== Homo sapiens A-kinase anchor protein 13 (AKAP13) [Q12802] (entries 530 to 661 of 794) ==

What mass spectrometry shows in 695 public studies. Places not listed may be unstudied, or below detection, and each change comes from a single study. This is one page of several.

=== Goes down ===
* day 21 of neuronal differentiation vs undifferentiated iPSCs [human KOLF2.1J iPSCs differentiated into neurons in culture]: 3.7× (n=5)
* day 28 of neuronal differentiation vs undifferentiated iPSCs [human KOLF2.1J iPSCs differentiated into neurons in culture]: 4.1× (n=5)
* day 17 of differentiation vs day 0 iPSCs [human Ff-I01 iPSCs differentiated into hepatocyte-like cells in 2D culture]: 1.5× (n=2)
* hepatocellular carcinoma vs intrahepatic cholangiocarcinoma on normal liver [fresh-frozen tumour tissue from patients with liver or bile duct cancers]: 4.1× (n=6)
* LNCaP prostate cancer cells vs benign RWPE-1 cells, both in MEM [human LNCaP prostate cancer cells vs human RWPE-1 benign prostate epithelial cells]: 4× (n=3)
* large cell neuroendocrine carcinoma vs adenocarcinoma [early-stage non-small cell lung cancer tumours]: 1.3× (n=10)
* M2a vs M1 polarization, both in 2D culture [human macrophages cultured on type I collagen]: 3.2× (n=2)
* stimulation (anti-CD3/CD28, IL-12, IL-18, 18 h) vs IL-2 only [IL-2 expanded human MAIT cells isolated from blood and cultured]: 1.5× (n=4)
* ruxolitinib vs untreated, both in hypoxia (1% O2) [mitochondria isolated from human MCF-7 cells]: 3.1×
* tamoxifen-resistant (TAMR) vs parental, both serum-starved and unstimulated [human MCF7 breast cancer cells]: 1.5× (n=3)
* palbociclib (7 days) vs DMSO [serum-free culture medium of human MDA-MB-231 breast cancer cells]: 1.3× (n=3)
* M2a (M-CSF, then IL-4 and IL-13) vs M1 (GM-CSF, then LPS and IFN-γ) [primary human monocyte-derived macrophages differentiated in vitro from blood CD14+ monocytes]: 6.7× (n=4)
* M2c (M-CSF, then IL-10) vs M1 (GM-CSF, then LPS and IFN-γ) [primary human monocyte-derived macrophages differentiated in vitro from blood CD14+ monocytes]: 14× (n=4)
* 5 uM brequinar (24 h) vs DMSO [human PaTu-8988T pancreatic cancer cells]: 1.3× (n=3)
* long-term zinc treatment vs untreated [human PC-3 prostate cancer cells]: 4.2× (n=3)
* PC3 prostate cancer cells vs benign RWPE-1 cells, both in MEM [human PC3 prostate cancer cells vs human RWPE-1 benign prostate epithelial cells]: 1.9× (n=3)
* day 18 vs day 0 of neuronal induction, 3D culture [human ReNcell neural stem cells differentiated into neurons]: 2.1× (n=2)
* SW620 vs SW480 cells [human SW620 colorectal adenocarcinoma cells vs human SW480 colorectal adenocarcinoma cells]: 1.3× (n=3)
* chronic vs acute stimulation at day 8 [in vitro stimulated primary human T cells]: 2.2× (n=3)
* MVA infection (12 h) vs mock-infected (12 h) [PMA-differentiated human THP-1 macrophages]: 1.6× (n=2)
* MVA infection with cytosine arabinoside (12 h) vs mock-infected (12 h) [PMA-differentiated human THP-1 macrophages]: 1.6× (n=2)

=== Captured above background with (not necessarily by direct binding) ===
* PLK1-3HA pull-down vs control pull-down [anti-HA pull-downs from human cultured cells arrested in mitosis with nocodazole and treated with BI-2536]: quantified only in PLK1-3HA (n=6)
* wild-type envelope pull-down vs control pull-down [anti-FLAG pull-downs from human HaCaT keratinocytes expressing FLAG-tagged dengue virus envelope protein]: quantified only in HaCaT WT E (n=3)
* E273T envelope pull-down vs control pull-down [anti-FLAG pull-downs from human HaCaT keratinocytes expressing FLAG-tagged dengue virus envelope protein]: quantified only in HaCaT E273T (n=3)
* APEX2-SEC12 vs APEX2 alone, in parental cells [human 293T cells expressing APEX2 alone or APEX2-tagged ER exit site components]: quantified only in PAR SEC12 (n=4)
* APEX2-SEC13 vs APEX2 alone, in parental cells [human 293T cells expressing APEX2 alone or APEX2-tagged ER exit site components]: quantified only in PAR SEC13 (n=4)
* APEX2-SEC23B vs APEX2 alone, in parental cells [human 293T cells expressing APEX2 alone or APEX2-tagged ER exit site components]: quantified only in PAR SEC23B (n=4)
* APEX2-SEC24A vs APEX2 alone, in parental cells [human 293T cells expressing APEX2 alone or APEX2-tagged ER exit site components]: quantified only in PAR SEC24A (n=4); this study has 8 more such comparisons
* miniTurbo-CSNK1G1 (30 min biotin) vs miniTurbo-V5 alone (60 min biotin) [streptavidin pull-downs from human HEK293T cells]: quantified only in CK1γ1 bait (n=3)
* APEX2-HspB2 with equimolar HspB3 vs APEX2-NLS control [streptavidin pull-downs of biotinylated proteins from human HEK293T cells]: 3.9× (n=2)
* anti-DCAF1 pull-down vs IgG pull-down, VPR08 (150)-treated cells [immunoprecipitates from human JJN3 myeloma cells]: quantified only in DCAF1 VPR08 150 (n=3)
* anti-DCAF1 pull-down vs IgG pull-down, VPR08 (300)-treated cells [immunoprecipitates from human JJN3 myeloma cells]: quantified only in DCAF1 VPR08 300 (n=3)
* IFNAR2-TurboID vs Lyn11-GFP-TurboID, no IFN-α2 [streptavidin pull-downs of biotinylated proteins from human MRC-5/hTERT lung fibroblasts expressing TurboID fusions]: 5.4× (n=3)
* IFNAR2-TurboID vs Lyn11-GFP-TurboID, both with IFN-α2 for 20 min [streptavidin pull-downs of biotinylated proteins from human MRC-5/hTERT lung fibroblasts expressing TurboID fusions]: 18× (n=3)
* IFNAR2-TurboID vs Lyn11-GFP-TurboID, both with IFN-α2 for 60 min [streptavidin pull-downs of biotinylated proteins from human MRC-5/hTERT lung fibroblasts expressing TurboID fusions]: 6.9× (n=3)
* TYK2-TurboID vs TurboID-GFP-NES, no IFN-α2 [streptavidin pull-downs of biotinylated proteins from human MRC-5/hTERT lung fibroblasts expressing TurboID fusions]: 3× (n=3)
* TYK2-TurboID vs TurboID-GFP-NES, both with IFN-α2 for 20 min [streptavidin pull-downs of biotinylated proteins from human MRC-5/hTERT lung fibroblasts expressing TurboID fusions]: 2.8× (n=3)
* V5-CT45 pull-down vs V5 alone [anti-V5 pull-downs from human OVCAR5 ovarian cancer cells]: quantified only in OVCAR5 V5-CT45 (n=3)
* probe 2 vs Navtemadlin alone without probe [streptavidin-enriched proteins from human SJSA-1 cells photo-crosslinked with clickable probes]: quantified only in Probe 2 (n=4)
* anti-TBC1D4 pull-down (basal) vs control IgG [anti-TBC1D4 immunoprecipitates from human skeletal muscle]: quantified only in Basal (n=4)
* anti-TBC1D4 pull-down (insulin-stimulated) vs control IgG [anti-TBC1D4 immunoprecipitates from human skeletal muscle]: quantified only in Insulin (n=4)
* Flag-Tet2CD pull-down vs empty vector pull-down [anti-FLAG pull-downs from human SW620 colon cancer cells]: quantified only in SW620 Tet2CD (n=3, technical repeats)
* APEX2-ULK1-K46I vs APEX2 alone, both tethered to mitochondria [APEX2 proximity-labelling streptavidin pull-downs from human U2OS Flp-In T-REx cells expressing mitochondria-anchored FRB-FIS1]: 3.3× (n=3)

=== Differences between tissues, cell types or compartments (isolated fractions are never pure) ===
* late vs early endosomes, infected without amphotericin B [Homo sapiens A549 cells]: 1.6× lower (n=3)
* nucleus vs cytosol, resting cells [Homo sapiens CD4+ T cells]: 2.8× lower (n=3)
* membrane/organelle fraction vs cytosol, resting cells [Homo sapiens CD4+ T cells]: 2.4× lower (n=3)
* microsomes vs cell lysate [human HEK293T cells expressing cleavable epitope-tagged REEP5]: 1.3× lower (n=3)
* HLE cells vs PH5CH hepatocytes [Homo sapiens]: 1.5× lower (n=3)
* HT-29 cells vs iPSCs [Homo sapiens]: 1.4× higher (n=3)
* 30,000 g pellet vs 10,000 g pellet [extracellular vesicles from conditioned medium of human Jurkat cells]: 2.2× higher (n=3)
* 100,000 g pellet vs 10,000 g pellet [extracellular vesicles from conditioned medium of human Jurkat cells]: 4.4× higher (n=3)
* nucleus vs whole cell input [human neural stem cells]: 2.4× lower (n=4)
* nucleus vs cytosol [human neural stem cells]: 3× lower (n=4)
* RKO cells vs iPSCs [Homo sapiens]: 1.8× lower (n=3)

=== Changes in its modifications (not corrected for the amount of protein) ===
* K2099 acetylation (Q12802): MS-275 (3 µM, 24 h) vs untreated [human HAP1 cells]: 1.3× higher (n=3)
* K2368 acetylation (Q12802): MS-275 (3 µM, 24 h) vs untreated [human HAP1 cells]: 1.4× higher (n=3)
* S1074 phosphorylation (Q12802): vvDD-IL2 vaccinia virus infection vs mock [human PANC-1 pancreatic carcinoma cells]: 4.8× higher (n=4)
* S1363 phosphorylation (Q12802): 10% serum (10 min) vs untreated [human cardiac myocytes (HCM) in culture]: 1.8× higher (n=4)
* S1363 phosphorylation (Q12802): 10% serum (10 min) vs untreated [human DLD-1 cells]: 5.6× higher (n=4)
* S1363 phosphorylation (Q12802): 10% serum (10 min) vs untreated [human HaCaT cells]: 2.7× higher (n=4)
* S1363 phosphorylation (Q12802): USP7 inhibitor (4 h) vs untreated [human retinal pigment epithelial cells]: 1.4× higher (n=2)
* S1363 phosphorylation (Q12802): okadaic acid vs untreated [human retinal pigment epithelial cells]: 6.8× higher (n=3)
* S1486 phosphorylation (Q12802): 10% serum (10 min) vs untreated [human ML-1 cells]: 4.2× higher (n=4)
* S1507 phosphorylation (Q12802): 10% serum (10 min) vs untreated [human cardiac myocytes (HCM) in culture]: 2.6× higher (n=4)
* S1507 phosphorylation (Q12802): 10% serum (10 min) vs untreated [human DLD-1 cells]: 4.2× higher (n=4)
* S1507 phosphorylation (Q12802): 10% serum (10 min) vs untreated [human HaCaT cells]: 5× higher (n=4)
* S1507 phosphorylation (Q12802): advanced heart failure vs non-failing control [left ventricle myocardium of adult humans]: 2× lower (n=8)
* S1507 phosphorylation (Q12802): 10% serum (10 min) vs untreated [human HepG2 cells]: 3.3× higher (n=4)
* S1507 phosphorylation (Q12802): 10% serum (10 min) vs untreated [human MIA PaCa-2 cells]: 5× higher (n=4)
* S1507 phosphorylation (Q12802): 10% serum (10 min) vs untreated [human ML-1 cells]: 2.2× higher (n=4)
* S1507 phosphorylation (Q12802): DYRK1B-SFB overexpression (doxycycline, 36 h) vs DYRK1B control line [human RPE1 epithelial cells]: 1.4× lower (n=2)
* S1507 phosphorylation (Q12802): additional 10% serum (10 min) vs untreated [human SU-DHL-4 cells]: 1.8× lower (n=4)
* S1559 phosphorylation (Q12802): 10% serum (10 min) vs untreated [human HaCaT cells]: 17× lower (n=4)
* S1559 phosphorylation (Q12802): Salmonella infection for 2 h vs 30 min [human HCT116 cells]: 1.5× higher (n=3)
* S1565 phosphorylation (Q12802): 500 nM HSND80 (4 h) vs DMSO [human MDA-MB-231 breast cancer cells]: 1.7× lower (n=4)
* S1565 phosphorylation (Q12802): okadaic acid vs untreated [human retinal pigment epithelial cells]: 1.5× lower (n=3)
* S1565 phosphorylation (Q12802): kinase-dead DYRK1A(K188R)-SFB vs wild-type DYRK1A-SFB overexpression [human RPE-1 retinal pigment epithelial cells]: 1.4× lower (n=4)
* S1565 phosphorylation (Q12802): 2 µM rosiglitazone vs solvent control [differentiated human SGBS adipocytes at day 12]: 1.5× lower (n=4)
* S1565 phosphorylation (Q12802): differentiated adipocytes (solvent) vs preadipocytes [differentiated human SGBS adipocytes at day 12 vs human SGBS preadipocytes]: quantified only in solvent (n=4)
* S1565 phosphorylation (Q12802): 4 days vs 0 min of differentiation [human pluripotent stem cells differentiating into cerebral organoids]: 1.6× higher (n=4)
* S1565 phosphorylation (Q12802): 8 days vs 0 min of differentiation [human pluripotent stem cells differentiating into cerebral organoids]: 1.5× higher (n=4)
* S1602 phosphorylation (Q12802): cisplatin for 24 h vs untreated, V5 control cells [human OVCAR5 ovarian cancer cells]: 2.5× lower (n=4)
* S1602 phosphorylation (Q12802): cisplatin for 24 h vs untreated, V5-CT45 cells [human OVCAR5 ovarian cancer cells]: 2.1× lower (n=4)
* S1602 phosphorylation (Q12802): 4 days vs 0 min of differentiation [human pluripotent stem cells differentiating into cerebral organoids]: 2.2× higher (n=4)
* S1602 phosphorylation (Q12802): 8 days vs 0 min of differentiation [human pluripotent stem cells differentiating into cerebral organoids]: 1.5× higher (n=4)
* S1642 phosphorylation (Q12802): cisplatin for 24 h vs untreated, V5-CT45 cells [human OVCAR5 ovarian cancer cells]: 1.7× higher (n=4)
* S1642 and/or S1645 phosphorylation (Q12802): doxycycline-induced KRAS G12D vs vehicle [human iPSC-derived alveolar epithelial type 2 cells carrying doxycycline-inducible KRAS G12D]: 1.5× lower (n=4)
* S1645 phosphorylation (Q12802): CRP-XL (10 µg/ml, 5 min) vs resting [washed blood platelets from healthy adult volunteers]: 1.5× lower (n=5)
* S1645 phosphorylation (Q12802): activation for 6 h vs unstimulated [human Jurkat T cells]: 1.8× lower (n=3)
* S1647 phosphorylation (Q12802): 10% serum (10 min) vs untreated [human HaCaT cells]: 8.9× lower (n=4)
* S1647 phosphorylation (Q12802): DYRK1B-SFB overexpression (doxycycline, 36 h) vs DYRK1B control line [human RPE1 epithelial cells]: 1.9× lower (n=2)
* S1647 phosphorylation (Q12802): DYRK1A(WT)-SFB overexpression vs parental [human RPE-1 retinal pigment epithelial cells]: 1.5× higher (n=4)
* S1731 phosphorylation (Q12802): 10% serum (10 min) vs untreated [human ML-1 cells]: 3.2× higher (n=4)
* S1733 phosphorylation (Q12802): 10% serum (10 min) vs untreated [human MIA PaCa-2 cells]: 35× lower (n=4)
* S1750 phosphorylation (Q12802): 18 nM carfilzomib (24 h) vs DMSO [human MM.1S multiple myeloma cells]: 27× higher (n=3)
* S1849 phosphorylation (Q12802): 10% serum (10 min) vs untreated [human ML-1 cells]: 1.6× higher (n=4)
* S1857 phosphorylation (Q12802): 10% serum (10 min) vs untreated [human BT-474 cells]: 1.7× higher (n=4)
* S1857 phosphorylation (Q12802): 10% serum (10 min) vs untreated [human MIA PaCa-2 cells]: 19× lower (n=4)
* S1876 phosphorylation (Q12802): CRP-XL (10 µg/ml, 5 min) vs resting [washed blood platelets from healthy adult volunteers]: 1.4× higher (n=5)
* S1876 phosphorylation (Q12802): Salmonella infection (30 min) vs uninfected [human HCT116 cells]: 1.8× higher (n=3)
* S1876 phosphorylation (Q12802): Salmonella infection (2 h) vs uninfected [human HCT116 cells]: 1.6× higher (n=3)
* S1876 phosphorylation (Q12802): calcium ionophore-derived EVs (30 min) vs PBS [human HMEC-1 microvascular endothelial cells]: 2.2× lower (n=3)
* S1876 phosphorylation (Q12802): MRTX1257 (24 h) vs DMSO [human MIA PaCa-2 pancreatic cancer cells]: 1.7× higher (n=4)
* S1876 phosphorylation (Q12802): cisplatin for 24 h vs untreated, V5 control cells [human OVCAR5 ovarian cancer cells]: 2.2× lower (n=4)
* S1876 phosphorylation (Q12802): kinase-dead DYRK1A(K188R)-SFB vs wild-type DYRK1A-SFB overexpression [human RPE-1 retinal pigment epithelial cells]: 1.6× lower (n=4)
* S1876 phosphorylation (Q12802): 1 day vs 0 min of differentiation [human pluripotent stem cells differentiating into cerebral organoids]: 1.4× higher (n=4)
* S1876 phosphorylation (Q12802): 4 days vs 0 min of differentiation [human pluripotent stem cells differentiating into cerebral organoids]: 2× higher (n=4)
* S1876 phosphorylation (Q12802): 8 days vs 0 min of differentiation [human pluripotent stem cells differentiating into cerebral organoids]: 2× higher (n=4)
* S1895 phosphorylation (Q12802): HBSS starvation (1 h) vs fed DMEM [human A549 cells]: 1.8× higher (n=6)
* S1895 phosphorylation (Q12802): 30 min anti-IgM stimulation vs unstimulated, both with DMSO solvent [human BL-2 Burkitt lymphoma cells]: 1.5× higher (n=2)
* S1895 phosphorylation (Q12802): 10% serum (10 min) vs untreated [human ML-1 cells]: 2.3× higher (n=4)
* S1895 phosphorylation (Q12802): SCF (8 min) vs untreated [human skin-derived mast cells cultured from skin]: quantified only in SCF 8 min (n=3)
* S1895 phosphorylation (Q12802): SCF (8 min) vs untreated [human skin-derived mast cells cultured from foreskin tissue]: quantified only in SCF 8 min (n=3)
* S1900 phosphorylation (Q12802): DYRK1A(WT)-SFB overexpression vs parental [human RPE-1 retinal pigment epithelial cells]: 1.4× higher (n=4)
* S1906 phosphorylation (Q12802): CRP-XL (10 µg/ml, 5 min) vs resting [washed blood platelets from healthy adult volunteers]: 1.5× lower (n=5)
* S1929 phosphorylation (Q12802): 30 min anti-IgM stimulation vs unstimulated, both with DMSO solvent [human BL-2 Burkitt lymphoma cells]: 1.5× lower (n=2)
* S1929 phosphorylation (Q12802): CRP-XL (10 µg/ml, 5 min) vs resting [washed blood platelets from healthy adult volunteers]: 1.8× lower (n=5)
* S1929 phosphorylation (Q12802): orthochromatic stage vs polychromatophilic stage [FACS-sorted erythroid cells from in vitro differentiation of human CD34+ hematopoietic stem and progenitor cells]: 3.5× higher (n=4)
* S1929 phosphorylation (Q12802): monkeypox virus infection (24 h) vs mock [human foreskin fibroblast HFF-1 cells]: 1.7× lower (n=5)
* S1929 phosphorylation (Q12802): PIM3 overexpression vs control [human liver cancer cells]: 1.7× higher (n=3)
* S1929 phosphorylation (Q12802): vvDD-IL2 vaccinia virus infection vs mock [human PANC-1 pancreatic carcinoma cells]: 1.8× lower (n=4)
* S1929 phosphorylation (Q12802): DYRK1A(WT)-SFB overexpression vs parental [human RPE-1 retinal pigment epithelial cells]: 1.5× higher (n=4)
* S1929 phosphorylation (Q12802): kinase-dead DYRK1A(K188R)-SFB vs wild-type DYRK1A-SFB overexpression [human RPE-1 retinal pigment epithelial cells]: 1.6× lower (n=4)
* S1929 phosphorylation (Q12802): SCF (8 min) vs untreated [human skin-derived mast cells cultured from skin]: 2.3× lower (n=3)
* S1929 phosphorylation (Q12802): SCF (30 min) vs untreated [human skin-derived mast cells cultured from skin]: 2.1× lower (n=3)
* S1929 phosphorylation (Q12802): SCF (8 min) vs untreated [human skin-derived mast cells cultured from foreskin tissue]: 2.3× lower (n=3)
* S1929 phosphorylation (Q12802): SCF (30 min) vs untreated [human skin-derived mast cells cultured from foreskin tissue]: 2.1× lower (n=3)
* S1929 phosphorylation (Q12802): ETC-159 (56 h) vs vehicle [orthotopic xenograft tumours of human HPAF-II pancreatic cancer cells in NSG mice]: 2.2× higher (n=5)
* S1929 and/or S1932 phosphorylation (Q12802): differentiated adipocytes (solvent) vs preadipocytes [differentiated human SGBS adipocytes at day 12 vs human SGBS preadipocytes]: 3.8× higher (n=4)
* S1932 phosphorylation (Q12802): 30 min anti-IgM stimulation vs unstimulated, both with DMSO solvent [human BL-2 Burkitt lymphoma cells]: 1.4× lower (n=2)
* S1932 phosphorylation (Q12802): orthochromatic stage vs polychromatophilic stage [FACS-sorted erythroid cells from in vitro differentiation of human CD34+ hematopoietic stem and progenitor cells]: 2.8× higher (n=4)
* S1932 phosphorylation (Q12802): monkeypox virus infection (24 h) vs mock [human foreskin fibroblast HFF-1 cells]: 1.6× lower (n=5)